# Rattus norvegicus Phf2 – PHD finger protein 2 [A0A8I5ZVJ1]

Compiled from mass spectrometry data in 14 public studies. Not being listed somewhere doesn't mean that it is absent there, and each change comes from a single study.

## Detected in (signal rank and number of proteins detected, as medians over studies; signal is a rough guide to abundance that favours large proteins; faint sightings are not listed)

spermatocytes  #670 of 4300 (1 study)
spermatids  #1400 of 4200 (1 study)
R28 cells  #1400 of 4200 (1 study)
INS-1E cells  #2900 of 10000 (1 study)
thymus  #2300 of 3800 (1 study)
neurointermediate lobe of pituitary  #3700 of 7300 (2 studies, 3300 to 4000)
NR8383 cells  #3300 of 6000 (1 study)
INS-1 cells  #3100 of 5000 (1 study)
heart  #3600 of 6700 (1 study)
primitive heart tube  #4400 of 7100 (1 study)
glomerulus  #4200 of 6200 (1 study)
hippocampus  #5600 of 8900 (2 studies, 4400 to 6800)

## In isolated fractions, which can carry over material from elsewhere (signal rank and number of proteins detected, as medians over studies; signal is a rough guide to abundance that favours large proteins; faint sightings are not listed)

INS-1E cells, nucleus  #680 of 9300 (1 study)
INS-1E cells, membranes  #1900 of 9300 (1 study)

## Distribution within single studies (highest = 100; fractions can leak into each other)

fractions of INS-1E cells: nucleus 100, membranes 16, whole 9, cytoplasm 1

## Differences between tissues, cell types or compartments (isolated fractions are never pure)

cytoplasm vs total lysate, in Rattus norvegicus INS-1E cells: 5.3-fold lower (n=3)
nucleus vs total lysate, in Rattus norvegicus INS-1E cells: 9.8-fold higher (n=3)

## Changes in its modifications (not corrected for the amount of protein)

S419 phosphorylation (F1LWX5): hyperosmotic stress vs untreated, in differentiated rat L6 myotubes: 2.2-fold lower (n=3)
S731 phosphorylation (F1LWX5): aripiprazole vs untreated, in differentiated rat L6 myotubes: 2.3-fold lower (n=4)
S756 phosphorylation (F1LWX5): hyperosmotic stress vs untreated, in differentiated rat L6 myotubes: 1.8-fold lower (n=3)